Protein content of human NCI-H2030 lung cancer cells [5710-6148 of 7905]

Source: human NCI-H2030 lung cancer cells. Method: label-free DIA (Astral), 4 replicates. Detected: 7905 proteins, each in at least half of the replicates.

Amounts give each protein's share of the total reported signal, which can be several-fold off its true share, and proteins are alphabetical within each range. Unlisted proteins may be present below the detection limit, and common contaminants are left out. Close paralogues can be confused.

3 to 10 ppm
- ABCD1, ATP-binding cassette sub-family D member 1
- ACAD11, Acyl-CoA dehydrogenase family member 11
- ACAD8, Isobutyryl-CoA dehydrogenase, mitochondrial
- ACOX3, Peroxisomal acyl-coenzyme A oxidase 3
- ADAM15, Disintegrin and metalloproteinase domain-containing protein 15
- AGA, N(4)-(beta-N-acetylglucosaminyl)-L-asparaginase
- AGFG2, Arf-GAP domain and FG repeat-containing protein 2
- AIRIM, AFG2-interacting ribosome maturation factor
- AKAP11, A-kinase anchor protein 11
- AKTIP, AKT-interacting protein
- ALMS1, Centrosome-associated protein ALMS1
- AMIGO2, Amphoterin-induced protein 2
- AMOTL2, Angiomotin-like protein 2
- AMZ2, Archaemetzincin-2
- ANKRD13A, Ankyrin repeat domain-containing protein 13A
- ANKRD26, Ankyrin repeat domain-containing protein 26
- ANKRD29, Ankyrin repeat domain-containing protein 29
- ANKRD44, Serine/threonine-protein phosphatase 6 regulatory ankyrin repeat subunit B
- ANO10, Anoctamin-10
- ANXA3, Annexin A3
- AP3M2, AP-3 complex subunit mu-2
- AP4B1, AP-4 complex subunit beta-1
- AP5Z1, AP-5 complex subunit zeta-1
- APTX, Aprataxin
- ARG2, Arginase-2, mitochondrial
- ARHGAP19, Rho GTPase-activating protein 19
- ARID3A, AT-rich interactive domain-containing protein 3A
- ARL5B, ADP-ribosylation factor-like protein 5B
- ATG3, Ubiquitin-like-conjugating enzyme ATG3
- ATN1, Atrophin-1
- ATP11C, Phospholipid-transporting ATPase IG
- ATP6V0A2, V-type proton ATPase 116 kDa subunit a 2
- ATP7A, Copper-transporting ATPase 1
- ATRN, Attractin
- ATXN1L, Ataxin-1-like
- AUH, Methylglutaconyl-CoA hydratase, mitochondrial
- BBX, HMG box transcription factor BBX
- BCAS3, BCAS3 microtubule associated cell migration factor
- BCORL1, BCL-6 corepressor-like protein 1
- BLOC1S3, Biogenesis of lysosome-related organelles complex 1 subunit 3
- BLTP3B, Bridge-like lipid transfer protein family member 3B
- BRD1, Bromodomain-containing protein 1
- BRD7, Bromodomain-containing protein 7
- BTG3, Protein BTG3
- C7orf25, UPF0415 protein C7orf25
- CA13, Carbonic anhydrase 13
- CAAP1, Caspase activity and apoptosis inhibitor 1
- CABIN1, Calcineurin-binding protein cabin-1
- CALCOCO2, Calcium-binding and coiled-coil domain-containing protein 2
- CCDC117, Coiled-coil domain-containing protein 117
- CCDC88C, Protein Daple
- CDC6, Cell division control protein 6 homolog
- CDCA4, Cell division cycle-associated protein 4
- CDCA7, Cell division cycle-associated protein 7
- CDCA7L, Cell division cycle-associated 7-like protein
- CDCP1, CUB domain-containing protein 1
- CDK16, Cyclin-dependent kinase 16
- CDK17, Cyclin-dependent kinase 17
- CDK5RAP2, CDK5 regulatory subunit-associated protein 2
- CDKN2C, Cyclin-dependent kinase 4 inhibitor C
- CDR2L, Cerebellar degeneration-related protein 2-like
- CDT1, DNA replication factor Cdt1
- CDYL, Chromodomain Y-like protein
- CENPE, Centromere-associated protein E
- CENPL, Centromere protein L
- CENPQ, Centromere protein Q
- CENPU, Centromere protein U
- CEP135, Centrosomal protein of 135 kDa
- CEP152, Centrosomal protein of 152 kDa
- CEP192, Centrosomal protein of 192 kDa
- CEP290, Centrosomal protein of 290 kDa
- CEP78, Centrosomal protein of 78 kDa
- CFAP410, Cilia- and flagella-associated protein 410
- CHDH, Choline dehydrogenase, mitochondrial
- CHRAC1, Chromatin accessibility complex protein 1
- CIAO3, Cytosolic iron-sulfur assembly component 3
- CIR1, Corepressor interacting with RBPJ 1
- CLDN1, Claudin-1
- CLEC16A, Protein CLEC16A
- CLEC2B, C-type lectin domain family 2 member B
- CMC4, Cx9C motif-containing protein 4
- CNTNAP1, Contactin-associated protein 1
- CNTNAP4, Contactin-associated protein-like 4
- COMMD8, COMM domain-containing protein 8
- COQ3, Ubiquinone biosynthesis O-methyltransferase, mitochondrial
- COQ7, NADPH-dependent 3-demethoxyubiquinone 3-hydroxylase, mitochondrial
- CPNE8, Copine-8
- CREBBP, CREB-binding protein
- CRELD1, Protein disulfide isomerase CRELD1
- CREM, cAMP-responsive element modulator
- CSNK1G1, Casein kinase I isoform gamma-1
- CUSTOS, Protein CUSTOS
- CYFIP2, Cytoplasmic FMR1-interacting protein 2
- CYREN, Cell cycle regulator of non-homologous end joining
- DCAF4, DDB1- and CUL4-associated factor 4
- DCBLD2, Discoidin, CUB and LCCL domain-containing protein 2
- DCP2, m7GpppN-mRNA hydrolase
- DCUN1D3, DCN1-like protein 3
- DCUN1D4, DCN1-like protein 4
- DGAT1, Diacylglycerol O-acyltransferase 1
- DHRS13, Dehydrogenase/reductase SDR family member 13
- DPY19L4, Probable C-mannosyltransferase DPY19L4
- DSP, Desmoplakin
- DTD2, D-aminoacyl-tRNA deacylase 2
- DUSP4, Dual specificity protein phosphatase 4
- DYNC2I1, Cytoplasmic dynein 2 intermediate chain 1
- EEIG2, EEIG family member 2
- EIF4EBP1, Eukaryotic translation initiation factor 4E-binding protein 1
- EMC9, ER membrane protein complex subunit 9
- ENPP1, Ectonucleotide pyrophosphatase/phosphodiesterase family member 1
- EPB41L5, Band 4.1-like protein 5
- EPG5, Ectopic P granules protein 5 homolog
- EPHA5, Ephrin type-A receptor 5
- EPHB4, Ephrin type-B receptor 4
- ERAP1, Endoplasmic reticulum aminopeptidase 1
- ERBB2, Receptor tyrosine-protein kinase erbB-2
- ESRP2, Epithelial splicing regulatory protein 2
- EVI5L, EVI5-like protein
- EVL, Ena/VASP-like protein
- EXOG, Nuclease EXOG, mitochondrial
- EXT2, Exostosin-2
- EXTL2, Exostosin-like 2
- FADS3, Fatty acid desaturase 3
- FAM110C, Protein FAM110C
- FAM168A, Protein FAM168A
- FAM98C, Protein FAM98C
- FARP1, FERM, ARHGEF and pleckstrin domain-containing protein 1
- FAS, Tumor necrosis factor receptor superfamily member 6
- FAT3, Protocadherin Fat 3
- FBXL12, F-box/LRR-repeat protein 12
- FBXL15, F-box/LRR-repeat protein 15
- FBXO11, F-box only protein 11
- FBXO3, F-box only protein 3
- FBXO33, F-box only protein 33
- FBXO9, F-box only protein 9
- FGD4, FYVE, RhoGEF and PH domain-containing protein 4
- FIG4, Polyphosphoinositide phosphatase
- FIRRM, FIGNL1-interacting regulator of recombination and mitosis
- FLNC, Filamin-C
- FLYWCH1, FLYWCH-type zinc finger-containing protein 1
- FN1, Fibronectin
- FOXP4, Forkhead box protein P4
- FPGT, Fucose-1-phosphate guanylyltransferase
- FRMD6, FERM domain-containing protein 6
- FYTTD1, UAP56-interacting factor
- FZD2, Frizzled-2
- GAB2, GRB2-associated-binding protein 2
- GALNT10, Polypeptide N-acetylgalactosaminyltransferase 10
- GAS2L1, GAS2-like protein 1
- GDE1, Glycerophosphodiester phosphodiesterase 1
- GID4, Glucose-induced degradation protein 4 homolog
- GLCE, D-glucuronyl C5-epimerase
- GLIPR2, Golgi-associated plant pathogenesis-related protein 1
- GNPTAB, N-acetylglucosamine-1-phosphotransferase subunits alpha/beta
- GPR89A/GPR89B, Golgi pH regulator A
- GRK6, G protein-coupled receptor kinase 6
- GRM1, Metabotropic glutamate receptor 1
- GSKIP, GSK3B-interacting protein
- GTF3A, Transcription factor IIIA
- GXYLT1, Glucoside xylosyltransferase 1
- HACD1, Very-long-chain (3R)-3-hydroxyacyl-CoA dehydratase 1
- HAUS1, HAUS augmin-like complex subunit 1
- HDHD3, Haloacid dehalogenase-like hydrolase domain-containing protein 3
- HECTD3, E3 ubiquitin-protein ligase HECTD3
- HELB, DNA helicase B
- HEMK2, Methyltransferase HEMK2
- HLA-E, HLA class I histocompatibility antigen, alpha chain E
- HLA-F, HLA class I histocompatibility antigen, alpha chain F
- HOXB8/HOXC8, Homeobox protein Hox-B8
- ICA1, Islet cell autoantigen 1
- ICMT, Protein-S-isoprenylcysteine O-methyltransferase
- IFIT5, Interferon-induced protein with tetratricopeptide repeats 5
- IGSF8, Immunoglobulin superfamily member 8
- IKBKB, Inhibitor of nuclear factor kappa-B kinase subunit beta
- IP6K1, Inositol hexakisphosphate kinase 1
- IRF9, Interferon regulatory factor 9
- KATNAL1, Katanin p60 ATPase-containing subunit A-like 1
- KBTBD2, Kelch repeat and BTB domain-containing protein 2
- KCTD1, BTB/POZ domain-containing protein KCTD1
- KCTD20, BTB/POZ domain-containing protein KCTD20
- KIAA0319, Dyslexia-associated protein KIAA0319
- KIAA0319L, Dyslexia-associated protein KIAA0319-like protein
- KIAA0586, Protein TALPID3
- KIF18B, Kinesin-like protein KIF18B
- KLF13, Krueppel-like factor 13
- KMO, Kynurenine 3-monooxygenase
- KPTN, KICSTOR complex protein kaptin
- L1RE1, LINE-1 retrotransposable element ORF1 protein
- LCMT2, tRNA wybutosine-synthesizing protein 4
- LENG9, Leukocyte receptor cluster member 9
- LEPROTL1, Leptin receptor overlapping transcript-like 1
- LGALS3BP, Galectin-3-binding protein
- LGALS8, Galectin-8
- LIN9, Protein lin-9 homolog
- LRCH4, Leucine-rich repeat and calponin homology domain-containing protein 4
- LRRC41, Leucine-rich repeat-containing protein 41
- MAD2L2, Mitotic spindle assembly checkpoint protein MAD2B
- MADD, MAP kinase-activating death domain protein
- MAFF, Transcription factor MafF
- MAN1A2, Mannosyl-oligosaccharide 1,2-alpha-mannosidase IB
- MAN2A2, Alpha-mannosidase 2x
- MARCHF7, E3 ubiquitin-protein ligase MARCHF7
- MCEE, Methylmalonyl-CoA epimerase, mitochondrial
- MCL1, Induced myeloid leukemia cell differentiation protein Mcl-1
- MCM8, DNA helicase MCM8
- MEA1, Male-enhanced antigen 1
- MED25, Mediator of RNA polymerase II transcription subunit 25
- MELTF, Melanotransferrin
- MFSD3, Major facilitator superfamily domain-containing protein 3
- MGA, MAX gene-associated protein
- MGAT5, Alpha-1,6-mannosylglycoprotein 6-beta-N-acetylglucosaminyltransferase A
- Mgu, Uroporphyrinogen-III synthase
- MICB, MHC class I polypeptide-related sequence B
- MICOS10, MICOS complex subunit MIC10
- MIEF1, Mitochondrial dynamics protein MIEF1
- MINK1, Misshapen-like kinase 1
- MNT, Max-binding protein MNT
- MOB2, MOB kinase activator 2
- MOCOS, Molybdenum cofactor sulfurase
- MOCS2, Molybdopterin synthase catalytic subunit
- MORF4L1, Mortality factor 4-like protein 1
- MPP1, 55 kDa erythrocyte membrane protein
- MRS2, Magnesium transporter MRS2 homolog, mitochondrial
- MST1R, Macrophage-stimulating protein receptor
- MT-ATP6, ATP synthase F(0) complex subunit a
- MTF2, Metal-response element-binding transcription factor 2
- MTFR1L, Mitochondrial fission regulator 1-like
- MTHFSD, Methenyltetrahydrofolate synthase domain-containing protein
- MTM1, Myotubularin
- MTMR14, Phosphatidylinositol-3,5-bisphosphate 3-phosphatase MTMR14
- MTMR3, Phosphatidylinositol-3,5-bisphosphate 3-phosphatase MTMR3
- MTX3, Metaxin-3
- MUC1, Mucin-1
- NAA40, N-alpha-acetyltransferase 40
- NABP2, SOSS complex subunit B1
- NADSYN1, Glutamine-dependent NAD(+) synthetase
- NBEAL1, Neurobeachin-like protein 1
- NBEAL2, Neurobeachin-like protein 2
- NCBP2, Nuclear cap-binding protein subunit 2
- NDOR1, NADPH-dependent diflavin oxidoreductase 1
- NDRG1, Protein NDRG1
- NDRG2, Protein NDRG2
- NEDD9, Enhancer of filamentation 1
- NEFL, Neurofilament light polypeptide
- NEGR1, Neuronal growth regulator 1
- NEK1, Serine/threonine-protein kinase Nek1
- NEK4, Serine/threonine-protein kinase Nek4
- NFIA, Nuclear factor 1 A-type
- NFRKB, Nuclear factor related to kappa-B-binding protein
- NFXL1, NF-X1-type zinc finger protein NFXL1
- NRBF2, Nuclear receptor-binding factor 2
- NXN, Nucleoredoxin
- OXR1, Oxidation resistance protein 1
- PAAT, ATPase PAAT
- PANX1, Pannexin-1
- PARG, Poly(ADP-ribose) glycohydrolase
- PARL, Presenilin-associated rhomboid-like protein, mitochondrial
- PCBP4, Poly(rC)-binding protein 4
- PCDHGA1/PCDHGB6/PCDHGC3/…, Protocadherin gamma-A1
- PCDHGA10, Protocadherin gamma-A10
- PCTP, Phosphatidylcholine transfer protein
- PDE4B, 3',5'-cyclic-AMP phosphodiesterase 4B
- PDE4D, 3',5'-cyclic-AMP phosphodiesterase 4D
- PDZD11, PDZ domain-containing protein 11
- PDZD8, PDZ domain-containing protein 8
- PEDS1, Plasmanylethanolamine desaturase 1
- PEX12, Peroxisome assembly protein 12
- PGM2L1, Glucose 1,6-bisphosphate synthase
- PHC1, Polyhomeotic-like protein 1
- PHC3, Polyhomeotic-like protein 3
- PHF21A, PHD finger protein 21A
- PHKA2, Phosphorylase b kinase regulatory subunit alpha, liver isoform
- PHRF1, PHD and RING finger domain-containing protein 1
- PIGX, GPI alpha-1,4-mannosyltransferase I, stabilizing subunit
- PKD2, Polycystin-2
- PKP4, Plakophilin-4
- PLAAT3, Phospholipase A and acyltransferase 3
- PLCD3, 1-phosphatidylinositol 4,5-bisphosphate phosphodiesterase delta-3
- PLD2, Phospholipase D2
- PLEKHG2, Pleckstrin homology domain-containing family G member 2
- PLEKHM2, Pleckstrin homology domain-containing family M member 2
- POC1A, POC1 centriolar protein homolog A
- POC5, Centrosomal protein POC5
- POLM, DNA-directed DNA/RNA polymerase mu
- POLR2M, DNA-directed RNA polymerase II subunit GRINL1A
- POM121/POM121C, Nuclear envelope pore membrane protein POM 121
- POMGNT1, Protein O-linked-mannose beta-1,2-N-acetylglucosaminyltransferase 1
- POMT1, Protein O-mannosyl-transferase 1
- POP5, Ribonuclease P/MRP protein subunit POP5
- PPM1E, Protein phosphatase 1E
- PPP1R12C, Protein phosphatase 1 regulatory subunit 12C
- PPP1R13B, Apoptosis-stimulating of p53 protein 1
- PPP1R37, Protein phosphatase 1 regulatory subunit 37
- PPP2CB, Serine/threonine-protein phosphatase 2A catalytic subunit beta isoform
- PPP3CC, Serine/threonine-protein phosphatase 2B catalytic subunit gamma isoform
- PRKCQ, Protein kinase C theta type
- PRKCZ, Protein kinase C zeta type
- PRPF40B, Pre-mRNA-processing factor 40 homolog B
- PRR12, Proline-rich protein 12
- PTAR1, Protein prenyltransferase alpha subunit repeat-containing protein 1
- PTPRA, Receptor-type tyrosine-protein phosphatase alpha
- PYGO2, Pygopus homolog 2
- RAB3B, Ras-related protein Rab-3B
- RAD17, Cell cycle checkpoint protein RAD17
- RAI1, Retinoic acid-induced protein 1
- RAPH1, Ras-associated and pleckstrin homology domains-containing protein 1
- RASSF1, Ras association domain-containing protein 1
- RBL1, Retinoblastoma-like protein 1
- RBSN, Rabenosyn-5
- RCCD1, RCC1 domain-containing protein 1
- RELB, Transcription factor RelB
- RHPN2, Rhophilin-2
- RIN2, Ras and Rab interactor 2
- RLIM, E3 ubiquitin-protein ligase RLIM
- RMDN2, Regulator of microtubule dynamics protein 2
- RNASET2, Ribonuclease T2
- RNF31, E3 ubiquitin-protein ligase RNF31
- RNF4, E3 ubiquitin-protein ligase RNF4
- RNF5, E3 ubiquitin-protein ligase RNF5
- RPAP2, Putative RNA polymerase II subunit B1 CTD phosphatase RPAP2
- RPUSD4, Pseudouridylate synthase RPUSD4, mitochondrial
- RTEL1, Regulator of telomere elongation helicase 1
- RUNX1, Runt-related transcription factor 1
- RUSC1, AP-4 complex accessory subunit RUSC1
- S100A4, Protein S100-A4
- SAMD8, Sphingomyelin synthase-related protein 1
- SAP30L, Histone deacetylase complex subunit SAP30L
- SARM1, NAD(+) hydrolase SARM1
- SASS6, Spindle assembly abnormal protein 6 homolog
- SATB2, DNA-binding protein SATB2
- SBF1, Myotubularin-related protein 5
- SEC14L1, SEC14-like protein 1
- SELENOF, Selenoprotein F
- SEMA3C, Semaphorin-3C
- SETDB1, Histone-lysine N-methyltransferase SETDB1
- SFMBT1, Scm-like with four MBT domains protein 1
- SFXN2, Sideroflexin-2
- SGK3, Serine/threonine-protein kinase Sgk3
- SH3BP1/BARGIN, SH3 domain-binding protein 1
- SH3BP4, SH3 domain-binding protein 4
- SHROOM1, Protein Shroom1
- SIN3B, Paired amphipathic helix protein Sin3b
- SIVA1, Apoptosis regulatory protein Siva
- SKA3, Spindle and kinetochore-associated protein 3
- SLC22A8, Organic anion transporter 3
- SLC25A28, Mitoferrin-2
- SLC25A33, Solute carrier family 25 member 33
- SLC25A40, Mitochondrial glutathione transporter SLC25A40
- SLC37A4, Glucose-6-phosphate exchanger SLC37A4
- SLC38A7, Sodium-coupled neutral amino acid transporter 7
- SLC44A2, Choline transporter-like protein 2
- SLC67A1, Solute carrier family 67 member A1
- SLC6A6, Sodium- and chloride-dependent taurine transporter
- SMG7, Nonsense-mediated mRNA decay factor SMG7
- SMYD3, Histone-lysine N-methyltransferase SMYD3
- SNX21, Sorting nexin-21
- SOCS2, Suppressor of cytokine signaling 2
- SPG11, Spatacsin
- SPICE1, Spindle and centriole-associated protein 1
- SPINDOC, Spindlin interactor and repressor of chromatin-binding protein
- SPIRE1, Protein spire homolog 1
- ST7, Suppressor of tumorigenicity 7 protein
- STK11IP, Serine/threonine-protein kinase 11-interacting protein
- STK32C, Serine/threonine-protein kinase 32C
- STK38L, Serine/threonine-protein kinase 38-like
- STXBP4, Syntaxin-binding protein 4
- TADA3, Transcriptional adapter 3
- TANC2, Protein TANC2
- TBC1D25, TBC1 domain family member 25
- TBC1D32, Protein broad-minded
- TBC1D8, TBC1 domain family member 8
- TBCEL, Tubulin-specific chaperone cofactor E-like protein
- TCEANC2, Transcription elongation factor A N-terminal and central domain-containing protein 2
- TECPR2, Tectonin beta-propeller repeat-containing protein 2
- TEFM, Transcription elongation factor, mitochondrial
- TFAP2A, Transcription factor AP-2-alpha
- TFAP4, Transcription factor AP-4
- TFPT, TCF3 fusion partner
- TGFBRAP1, Transforming growth factor-beta receptor-associated protein 1
- TICRR, Treslin
- TLE4/TLE1, Transducin-like enhancer protein 4
- TMEM164, Transmembrane protein 164
- TMEM165, Putative divalent cation/proton antiporter TMEM165
- TMEM238, Transmembrane protein 238
- TMEM65, Transmembrane protein 65
- TMEM68, DGAT1/2-independent enzyme synthesizing storage lipids
- TMEM87B, Transmembrane protein 87B
- TNFAIP8, Tumor necrosis factor alpha-induced protein 8
- TNRC6B, Trinucleotide repeat-containing gene 6B protein
- TOLLIP, Toll-interacting protein
- TPRG1L, Tumor protein p63-regulated gene 1-like protein
- TRAF6, TNF receptor-associated factor 6
- TRAPPC2/TRAPPC2B, Trafficking protein particle complex subunit 2
- TRIM41, E3 ubiquitin-protein ligase TRIM41
- TRIM44, Tripartite motif-containing protein 44
- TRIM65, E3 ubiquitin-protein ligase TRIM65
- TRPC4AP, Short transient receptor potential channel 4-associated protein
- TRPM4, Transient receptor potential cation channel subfamily M member 4
- TSC2, Tuberin
- TSC22D2, TSC22 domain family protein 2
- TSEN54, tRNA-splicing endonuclease subunit Sen54
- TSPAN9, Tetraspanin-9
- TULP3, Tubby-related protein 3
- TUSC1, Tumor suppressor candidate gene 1 protein
- TXNDC15, Thioredoxin domain-containing protein 15
- TYW1, S-adenosyl-L-methionine-dependent tRNA 4-demethylwyosine synthase TYW1
- UBE3D, E3 ubiquitin-protein ligase E3D
- UBP1, Upstream-binding protein 1
- UBTD2/UBTD1, Ubiquitin domain-containing protein 2
- USP19, Ubiquitin carboxyl-terminal hydrolase 19
- USP28, Ubiquitin carboxyl-terminal hydrolase 28
- USP3, Ubiquitin carboxyl-terminal hydrolase 3
- USP54, Ubiquitin carboxyl-terminal hydrolase 54
- USP6NL, USP6 N-terminal-like protein
- UVRAG, UV radiation resistance-associated gene protein
- VEZF1, Vascular endothelial zinc finger 1
- VGF, Neurosecretory protein VGF
- VHL, von Hippel-Lindau disease tumor suppressor
- WDR17, WD repeat-containing protein 17
- WDR41, WD repeat-containing protein 41
- WDR7, WD repeat-containing protein 7
- WWOX, WW domain-containing oxidoreductase
- YBX2, Y-box-binding protein 2
- ZBTB7B, Zinc finger and BTB domain-containing protein 7B
- ZFTRAF1, Zinc finger TRAF-type-containing protein 1
- ZFYVE1, Zinc finger FYVE domain-containing protein 1
- ZFYVE27, Protrudin
- ZMYM1, Zinc finger MYM-type protein 1
- ZNF114, Zinc finger protein 114
- ZNF131, Zinc finger protein 131
- ZNF143, Zinc finger protein 143
- ZNF24, Zinc finger protein 24
- ZNF34, Zinc finger protein 34
- ZNF446, Zinc finger protein 446
- ZNF451, E3 SUMO-protein ligase ZNF451
- ZNF462, Zinc finger protein 462
- ZNF581, Zinc finger protein 581
- ZNF592, Zinc finger protein 592
- ZNF706, Zinc finger protein 706